Streptococcus pneumoniae Oligopeptide-binding protein AliB (aliB)

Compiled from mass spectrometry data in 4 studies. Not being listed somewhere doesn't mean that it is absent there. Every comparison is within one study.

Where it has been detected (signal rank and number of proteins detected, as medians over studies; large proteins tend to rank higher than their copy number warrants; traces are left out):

* cultured cells: no. 440 of 1100 (3 studies, 100 to 840)

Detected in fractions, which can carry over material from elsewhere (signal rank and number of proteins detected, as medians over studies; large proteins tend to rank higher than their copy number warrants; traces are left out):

* cultured cells, extracellular vesicles: no. 70 of 660 (1 study)

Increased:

* Streptococcus pneumoniae strain BHN100 cultured to exponential phase | in vivo-mimicking metal medium (IVM-CDM) vs standard CDM | 2.2x (n=3)